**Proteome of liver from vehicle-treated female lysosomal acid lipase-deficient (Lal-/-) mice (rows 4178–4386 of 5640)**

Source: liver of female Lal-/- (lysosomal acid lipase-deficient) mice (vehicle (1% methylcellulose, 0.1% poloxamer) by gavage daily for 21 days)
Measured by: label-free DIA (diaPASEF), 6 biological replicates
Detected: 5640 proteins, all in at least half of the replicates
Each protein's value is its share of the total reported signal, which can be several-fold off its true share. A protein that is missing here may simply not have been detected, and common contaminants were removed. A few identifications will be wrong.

rank	symbol	abundance (ppm)
4178	Slirp	17
4179	Pde2a	17
4180	Asgr2	17
4181	Txlng	17
4182	Cwc22	17
4183	Acss3	17
4184	Fig4	17
4185	Plekha6	17
4186	Bid	17
4187	Aaas	17
4188	Ptpn9	17
4189	Igkv6-17	17
4190	Ubp1	17
4191	Gtf2e2	17
4192	Sympk	17
4193	Rrp15	17
4194	Rcsd1	17
4195	Lrmda	17
4196	Pnpla7	17
4197	Rnf40	17
4198	Polr2g	17
4199	Plscr3	17
4200	Abhd3	17
4201	Agap3	17
4202	Mtmr3	17
4203	Gpr39	17
4204	Frg1	17
4205	Nifk	17
4206	Slc35a3	17
4207	Nmt2	17
4208	Plcb2	17
4209	Epm2aip1	17
4210	Rps6ka4	17
4211	Ap5z1	17
4212	Ncoa5	17
4213	Slc1a2	17
4214	Commd8	17
4215	Stx6	17
4216	Pitpnc1	17
4217	Ubqln4	17
4218	Ctdsp1	17
4219	Psmg3	17
4220	Rab23	17
4221	Man1b1	17
4222	Zswim8	17
4223	Pdcd11	17
4224	Stx18	17
4225	Etnk2	17
4226	Ifi203	17
4227	Nmrk1	17
4228	Nelfa	17
4229	Eml3	17
4230	C9	17
4231	Clec3b	17
4232	Mtmr2	17
4233	C1ra	17
4234	Arglu1	17
4235	Tysnd1	17
4236	Tango6	17
4237	Uprt	17
4238	Serpinb2	17
4239	Chuk	17
4240	Naip2	17
4241	Elovl2	17
4242	Tbc1d10b	16
4243	Mocs2	16
4244	Smad4	16
4245	Psph	16
4246	Tubb1	16
4247	Plcb1	16
4248	Bacc1	16
4249	Zc3h11a	16
4250	Cdk2	16
4251	Gcc1	16
4252	Nop9	16
4253	Ipo8	16
4254	Colec12	16
4255	F13b	16
4256	Dipk2a	16
4257	Dcaf7	16
4258	Nudt16l1	16
4259	Akap13	16
4260	Snx15	16
4261	Dym	16
4262	Taok1	16
4263	Hpf1	16
4264	Tdrd7	16
4265	Ttc27	16
4266	Pik3ca	16
4267	Colec11	16
4268	Ssu72	16
4269	Smim8	16
4270	Scaf4	16
4271	Nup50	16
4272	Pakap	16
4273	Ypel5	16
4274	Malt1	16
4275	Vars2	16
4276	Tlr3	16
4277	Lin7a	16
4278	Rab43	16
4279	Akt1s1	16
4280	Cttnbp2nl	16
4281	Abcg8	16
4282	Adgrv1	16
4283	Pid1	16
4284	Ube2j1	16
4285	Llgl2	16
4286	Inpp5b	16
4287	Brd4	16
4288	Abca8b	16
4289	Akap8	16
4290	Fyco1	16
4291	Ano10	16
4292	Prp4k	16
4293	Arhgap12	16
4294	Setd3	16
4295	Ninj1	16
4296	Chmp2b	16
4297	Ppp4r3b	16
4298	Mcu	16
4299	Baiap2l1	16
4300	Scyl3	16
4301	Lman2l	16
4302	Cox11	16
4303	Card19	16
4304	Nadsyn1	16
4305	Pnkd	16
4306	Zdhhc13	16
4307	Syne2	16
4308	Rin3	16
4309	Reps1	16
4310	Phospho2	16
4311	Fam114a2	16
4312	Rngtt	16
4313	Exosc6	16
4314	Fndc3b	16
4315	Prg4	16
4316	Pyroxd2	16
4317	Gtf3c5	16
4318	Pum3	16
4319	Hbs1l	16
4320	Masp2	16
4321	Card9	16
4322	Xpo4	16
4323	Polb	16
4324	Rbm10	16
4325	Tmf1	16
4326	Tpk1	16
4327	Dtnb	16
4328	Bloc1s3	16
4329	Sptlc1	16
4330	Smc2	16
4331	Rnf123	16
4332	Nudcd1	16
4333	Siae	16
4334	Cbx5	16
4335	Ears2	16
4336	Icam2	16
4337	Cct6b	16
4338	Rnf114	16
4339	Chmp7	16
4340	Sugp1	16
4341	Adipoq	16
4342	Rpf2	16
4343	Sorl1	15
4344	Mtfp1	15
4345	Agfg2	15
4346	Ppp3cb	15
4347	Acot3	15
4348	Itga3	15
4349	Ints7	15
4350	Tcf25	15
4351	Stx5	15
4352	Nostrin	15
4353	Capn7	15
4354	Gtpbp1	15
4355	Rcn1	15
4356	Pilra	15
4357	Dpt	15
4358	Ube2r2	15
4359	Arhgap30	15
4360	Mcm4	15
4361	Abhd15	15
4362	Dtd1	15
4363	Rbx1	15
4364	Arpc1a	15
4365	Ston1	15
4366	Gltpd2	15
4367	Ikbkg	15
4368	Cstf2t	15
4369	Ncbp3	15
4370	Papln	15
4371	Fut11	15
4372	Avl9	15
4373	Mmaa	15
4374	Maip1	15
4375	Impdh1	15
4376	Gatad2a	15
4377	Med22	15
4378	Top3b	15
4379	Micall2	15
4380	Crp	15
4381	Ppp2r2d	15
4382	Abcb10	15
4383	Kti12	15
4384	Pold2	15
4385	Wipi2	15
4386	Pml	15